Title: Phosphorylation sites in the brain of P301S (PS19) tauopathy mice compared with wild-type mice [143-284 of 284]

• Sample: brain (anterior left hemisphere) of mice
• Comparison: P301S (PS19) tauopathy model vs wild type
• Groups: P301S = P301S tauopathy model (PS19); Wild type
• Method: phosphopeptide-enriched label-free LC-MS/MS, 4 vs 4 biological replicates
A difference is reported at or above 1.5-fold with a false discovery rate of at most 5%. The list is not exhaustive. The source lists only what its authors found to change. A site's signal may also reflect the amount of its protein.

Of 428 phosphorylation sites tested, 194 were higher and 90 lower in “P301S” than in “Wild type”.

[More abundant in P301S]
gene	residue	accession	description	factor	consistent replicates
Tom1	T164	O88746	Target of Myb1 membrane trafficking protein	2.1×	4/4
Epb41l3	S486	Q9WV92	Band 4.1-like protein 3	2.1×	4/4
Tom1l2	S160 and/or T164	Q5SRX1	TOM1-like protein 2	2.1×	4/4
Wipf2	S155	Q6PEV3	WAS/WASL-interacting protein family member 2	2×	4/4
Dpysl5	S536	Q9EQF6	Dihydropyrimidinase-related protein 5	2×	4/4
Epb41l3	S96	Q9WV92	Band 4.1-like protein 3	2×	4/4
Gprin1	S618 and/or S620	Q3UNH4	G protein-regulated inducer of neurite outgrowth 1	2×	4/4
Slc6a17	S665	Q8BJI1	Transporter	2×	4/4
Limk1	S271	P53668	LIM domain kinase 1	2×	4/4
Limk1	S275	P53668	LIM domain kinase 1	2×	4/4
Iqsec2	S1133	Q5DU25	ARF6 guanine nucleotide exchange factor IQArfGEF (IQ motif and SEC7 domain-containing protein 2)	2×	4/4
Sgip1	S149	Q8VD37	SH3-containing GRB2-like protein 3-interacting protein 1	2×	4/4
Dpysl2	S542	O08553	Dihydropyrimidinase-related protein 2	2×	4/4
Clasp1	S1193	Q80TV8	CLIP-associating protein 1	2×	4/4
Dpysl5	S538	Q9EQF6	Dihydropyrimidinase-related protein 5	2×	4/4
Syn1	S67	O88935	Synapsin-1	2×	4/4
Frmd4a	S675 and/or S679	Q8BIE6	FERM domain-containing protein 4A	1.9×	4/4
Aak1	S635	Q3UHJ0	AP2-associated protein kinase 1	1.9×	4/4
Ankrd34a	S486	B2RW11	Ankyrin repeat domain 34A	1.9×	4/4
Bsn	S1236	O88737	Protein bassoon	1.9×	4/4
Snap25	T138	P60879	Synaptosomal-associated protein 25	1.9×	4/4
Caskin1	S891 and/or S893	Q6P9K8	Caskin-1	1.9×	4/4
Dlg4	T287 and/or S290	Q62108	Disks large homolog 4	1.9×	4/4
Tmcc1	S378	Q69ZZ6	Transmembrane and coiled-coil domains protein 1	1.9×	4/4
Cracdl	S75	E9Q3M9	Capping protein-inhibiting regulator of actin-like	1.9×	4/4
Rtn4	S690	Q99P72	Reticulon-4	1.9×	4/4
Gas2l1	S316	Q8JZP9	GAS2-like protein 1	1.9×	4/4
Ank2	T2333	Q8C8R3	Ankyrin-2	1.9×	4/4
Grm5	S1014 and/or S1016	Q3UVX5	Metabotropic glutamate receptor 5	1.9×	4/4
Rb1cc1	S243	Q9ESK9	RB1-inducible coiled-coil protein 1	1.8×	4/4
Gprin1	S369	Q3UNH4	G protein-regulated inducer of neurite outgrowth 1	1.8×	4/4
Dpysl5	S534	Q9EQF6	Dihydropyrimidinase-related protein 5	1.8×	4/4
Tecpr2	S792	Q3UH45	Tectonin beta-propeller repeat-containing 2	1.8×	4/4
Camsap2	S439	Q8C1B1	Calmodulin-regulated spectrin-associated protein 2	1.8×	4/4
Ttbk1	S441	Q6PCN3	Tau-tubulin kinase 1	1.8×	4/4
Rtn4	S105	Q99P72	Reticulon-4	1.8×	4/4
Scn2a	S553 and/or S554	B1AWN6	Sodium channel protein	1.8×	4/4
Cracdl	S92	E9Q3M9	Capping protein-inhibiting regulator of actin-like	1.8×	4/4
Pcdh1	S823	F7BJK1	Protocadherin 1	1.8×	4/4
Map1b	S1403	P14873	Microtubule-associated protein 1B	1.8×	4/4
Slc20a2	S259	Q80UP8	Sodium-dependent phosphate transporter 2	1.8×	4/4
Slc20a2	S256	Q80UP8	Sodium-dependent phosphate transporter 2	1.8×	4/4
Phldb1	S565	Q6PDH0	Pleckstrin homology-like domain family B member 1	1.8×	4/4
Hcn2	S726	O88703	Potassium/sodium hyperpolarization-activated cyclic nucleotide-gated channel 2	1.8×	4/4
Ppp1r1a	S67	Q9ERT9	Protein phosphatase 1 regulatory subunit 1A	1.8×	4/4
Amer2	S71	Q8CCJ4	APC membrane recruitment protein 2	1.8×	4/4
Gap43	S41	P06837	Neuromodulin	1.7×	4/4
Pak1	S223	O88643	Non-specific serine/threonine protein kinase (EC 2.7.11.1)	1.7×	4/4
Rasgrf2	S745	P70392	Ras-specific guanine nucleotide-releasing factor 2	1.7×	4/4
Tns1	S1468	E9Q0S6	Tensin 1	1.7×	4/4
Unc13a	S255	Q4KUS2	Protein unc-13 homolog A	1.7×	4/4
Bsn	S1051	O88737	Protein bassoon	1.7×	4/4
Pak1	S220	O88643	Non-specific serine/threonine protein kinase (EC 2.7.11.1)	1.7×	4/4
Slc12a5	S963	Q91V14	Solute carrier family 12 member 5	1.7×	4/4
Cldn12	S228	Q9ET43	Claudin-12	1.7×	4/4
Prrt3	S783	Q6PE13	Proline-rich transmembrane protein 3	1.7×	4/4
Syn3	S540	Q8JZP2	Synapsin-3	1.7×	4/4
Svop	S22	Q8BFT9	Synaptic vesicle 2-related protein	1.7×	4/4
Tanc2	S1462	A2A690	Protein TANC2	1.7×	4/4
Epn1	T469	Q80VP1	Epsin-1	1.7×	4/4
Atg2b	S496	Q80XK6	Autophagy-related protein 2 homolog B	1.7×	4/4
Plpp6	S67	Q9D4F2	Polyisoprenoid diphosphate/phosphate phosphohydrolase PLPP6	1.7×	4/4
Elfn2	S622	Q68FM6	Protein phosphatase 1 regulatory subunit 29	1.7×	4/4
Srp72	S625	F8VQC1	Signal recognition particle subunit SRP72	1.7×	4/4
Rapgef2	S585	Q8CHG7	Rap guanine nucleotide exchange factor 2	1.7×	4/4
Tbc1d22b	S116	A0A3Q4EHL1	TBC1 domain family, member 22B	1.7×	4/4
Dpysl2	S537 and/or S540	O08553	Dihydropyrimidinase-related protein 2	1.7×	4/4
Ccdc88a	S1822	Q5SNZ0	Girdin	1.7×	4/4
Hepacam	S321	Q640R3	Hepatic and glial cell adhesion molecule	1.7×	4/4
Pcbp1	S173	P60335	Poly(rC)-binding protein 1	1.7×	4/4
Akr7a2	S40	Q8CG76	Aflatoxin B1 aldehyde reductase member 2	1.7×	4/4
Tanc2	S1446	A2A690	Protein TANC2	1.7×	4/4
Cttn	S11	Q60598	Cttn protein (Src substrate cortactin)	1.7×	4/4
Tom1	S462	O88746	Target of Myb1 membrane trafficking protein	1.7×	4/4
Nedd4l	S477 and/or S493	Q8CFI0	HECT-type E3 ubiquitin transferase (EC 2.3.2.26)	1.7×	4/4
Pi4kb	S428	Q8BKC8	Phosphatidylinositol 4-kinase beta	1.7×	4/4
Git1	S422	Q68FF6	ARF GTPase-activating protein GIT1	1.7×	4/4
Farp1	S427 and/or S433	F8VPU2	FERM, ARHGEF and pleckstrin domain-containing protein 1	1.7×	4/4
Map1a	T2182	Q9QYR6	Microtubule-associated protein 1A	1.7×	4/4
Tmcc2	S435	Q80W04	Transmembrane and coiled-coil domains protein 2	1.7×	4/4
Cdkl5	S343	Q3UTQ8	Cyclin-dependent kinase-like 5	1.6×	4/4
Bsn	S2860	O88737	Protein bassoon	1.6×	4/4
Cacna1e	S856	Q61290	Voltage-dependent R-type calcium channel subunit alpha-1E	1.6×	4/4
Psmd11	S14	Q8BG32	26S proteasome non-ATPase regulatory subunit 11	1.6×	4/4
Rabep1	S407	O35551	Rab GTPase-binding effector protein 1	1.6×	4/4
Bsn	S2866	O88737	Protein bassoon	1.6×	4/4
Rab3gap2	S448	Q8BMG7	Rab3 GTPase-activating protein non-catalytic subunit	1.6×	4/4
Pitpnm1	S593	O35954	Membrane-associated phosphatidylinositol transfer protein 1	1.6×	4/4
Kctd12	S187	Q6WVG3	BTB/POZ domain-containing protein KCTD12	1.6×	4/4
Dock7	S900	Q8R1A4	Dedicator of cytokinesis protein 7	1.6×	4/4
Q8C3W1	S176	Q8C3W1	Uncharacterized protein C1orf198 homolog	1.6×	4/4
Ankrd34b	S496	Q3UUF8	Ankyrin repeat domain-containing protein 34B	1.6×	4/4
Map4	S1046	P27546	Microtubule-associated protein 4	1.6×	4/4
Pdap1	S178	Q3UHX2	28 kDa heat- and acid-stable phosphoprotein	1.6×	4/4
Sphkap	S1010	Q6NSW3	A-kinase anchor protein SPHKAP	1.6×	4/4
Mtx3	S284	D3YTP3	Metaxin	1.6×	4/4
Dmd	S3616	P11531	Dystrophin (Dystrophin Dp71a)	1.6×	4/4
Tbc1d10b	S693	Q8BHL3	TBC1 domain family member 10B	1.6×	4/4
Trim9	T41	Q8C7M3	E3 ubiquitin-protein ligase TRIM9	1.6×	4/4
Cacng8	S264	S4R2F1	Voltage-dependent calcium channel gamma-8 subunit	1.6×	4/4
Tns1	S1363	E9Q0S6	Tensin 1	1.6×	4/4
Iqsec2	S1148 and/or S1151	Q5DU25	ARF6 guanine nucleotide exchange factor IQArfGEF (IQ motif and SEC7 domain-containing protein 2)	1.6×	4/4
Pitpnm1	S600	O35954	Membrane-associated phosphatidylinositol transfer protein 1	1.6×	4/4
Rgs14	S218	P97492	Regulator of G-protein signaling 14	1.6×	4/4
Git1	S419	Q68FF6	ARF GTPase-activating protein GIT1	1.6×	4/4
Gsk3a	Y279	Q2NL51	Glycogen synthase kinase-3 alpha	1.6×	4/4
Phka2	S729	Q8BWJ3	Phosphorylase b kinase regulatory subunit	1.6×	4/4
Syn1	S427	O88935	Synapsin-1	1.6×	4/4
Map1b	S1497	P14873	Microtubule-associated protein 1B	1.6×	4/4
Ank2	S898	Q8C8R3	Ankyrin-2	1.6×	4/4
Relch	S180	Q148V7	RAB11-binding protein RELCH	1.6×	4/4
Amph	S262 and/or S272	Q7TQF7	Amphiphysin	1.6×	4/4
Kcnq2	S457	Q9Z351	Potassium voltage-gated channel subfamily KQT member 2	1.5×	4/4
Gphn	S270	Q8BUV3	Molybdopterin molybdenumtransferase (EC 2.10.1.1)	1.5×	4/4
Braf	S318	P28028	Serine/threonine-protein kinase B-raf	1.5×	4/4
Pclo	S3936	Q9QYX7	Protein piccolo	1.5×	4/4
Pex5l	S194	Q8C437	PEX5-related protein	1.5×	4/4
Map1b	S1391	P14873	Microtubule-associated protein 1B	1.5×	4/4
Marcks	S152 and/or S156	P26645	Myristoylated alanine-rich C-kinase substrate	1.5×	4/4
Pi4k2a	S5 and/or S9	Q2TBE6	Phosphatidylinositol 4-kinase type 2-alpha	1.5×	4/4
Pclo	S3610	Q9QYX7	Protein piccolo	1.5×	4/4
Add1	S724	Q9QYC0	Alpha-adducin	1.5×	4/4
Mink1	S729	Q9JM52	Misshapen-like kinase 1	1.5×	4/4

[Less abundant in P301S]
symbol	site	accession	protein name	factor	consistent replicates
Pgam1	S14	Q9DBJ1	Phosphoglycerate mutase 1	1.6×	4/4
Tnik	S740	P83510	TRAF2 and NCK interacting kinase (Traf2 and NCK-interacting protein kinase)	1.6×	4/4
Kif1b	S1454	Q60575	Kinesin-like protein KIF1B	1.6×	4/4
Mgrn1	S452	Q9D074	E3 ubiquitin-protein ligase MGRN1	1.6×	4/4
Clec2l	S52	P0C7M9	C-type lectin domain family 2 member L	1.6×	4/4
Ppp1r9a	S428	H3BL28	Protein phosphatase 1, regulatory subunit 9A	1.6×	4/4
Relch	S193	Q148V7	RAB11-binding protein RELCH	1.6×	4/4
Supt6h	S12	Q62383	Transcription elongation factor SPT6	1.6×	4/4
Lmtk2	S797	Q3TYD6	Serine/threonine-protein kinase LMTK2	1.6×	4/4
Usp5	S783 and/or S785	P56399	Ubiquitin carboxyl-terminal hydrolase (EC 3.4.19.12)	1.6×	4/4
Tjp1	S131	P39447	Tight junction protein ZO-1 (Tjp1 protein)	1.6×	4/4
Ncl	S403	P09405	Nucleolin	1.6×	4/4
Nherf1	S285	P70441	Na(+)/H(+) exchange regulatory cofactor NHE-RF1	1.6×	4/4
Nucks1	S19	Q80XU3	Nuclear ubiquitous casein and cyclin-dependent kinase substrate 1	1.5×	4/4
Cwc15	T110 and/or S121	Q9JHS9	Spliceosome-associated protein CWC15 homolog	1.5×	4/4
Fbxo41	S3	Q6NS60	F-box only protein 41	1.5×	4/4
Srsf6	S45	Q3TWW8	Serine/arginine-rich splicing factor 6	1.5×	4/4
Bsn	S1482	O88737	Protein bassoon	1.5×	4/4
Ermn	S211	Q5EBJ4	Ermin	1.5×	4/4